# BETAA-AD – Beta-adaptin-like protein A in Arabidopsis thaliana

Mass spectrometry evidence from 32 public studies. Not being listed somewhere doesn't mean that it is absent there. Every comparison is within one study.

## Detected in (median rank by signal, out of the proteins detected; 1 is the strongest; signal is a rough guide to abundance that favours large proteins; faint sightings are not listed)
seed | rank 1200 of 7800 (1 study)
root | rank 1700 of 5700 (6 studies, 920 to 2500)
dry seed | rank 1200 of 2800 (1 study)
cell suspension culture | rank 1600 of 4800 (1 study)
leaf epidermis | rank 1600 of 3700 (1 study)
leaf epidermis (Arabidopsis thaliana with Fusarium graminearum) | rank 1600 of 3600 (1 study)
seedling | rank 2200 of 5400 (9 studies, middle half 1800 to 2700)
shoot | rank 2400 of 5200 (4 studies, 1800 to 2500)
whole plant | rank 2600 of 4600 (3 studies, 2000 to 3200)
leaf | rank 2400 of 3800 (2 studies, 1900 to 2900)
cultured cells | rank 2300 of 3500 (3 studies, 1400 to 4300)
mature pollen | rank 2500 of 3700 (1 study)
rosette | rank 3000 of 4600 (2 studies, 2600 to 3500)

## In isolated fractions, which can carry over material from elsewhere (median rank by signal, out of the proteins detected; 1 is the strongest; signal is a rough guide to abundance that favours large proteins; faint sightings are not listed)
cultured cells, clathrin-coated vesicles | rank 22 of 3400 (1 study)
cell suspension culture, soluble fraction | rank 1100 of 6000 (1 study)

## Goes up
seedlings of Arabidopsis thaliana Col-0 | 150 mM NaCl for 2 days vs untreated, in Col-0 | 1.7x (n=3)

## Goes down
Arabidopsis thaliana Col-0 plants | carbon starvation vs control with carbon | 2.8x (n=4)
Arabidopsis thaliana plants | carbon starvation vs control with carbon, in atg8 nine-gene mutant | 1.9x (n=4)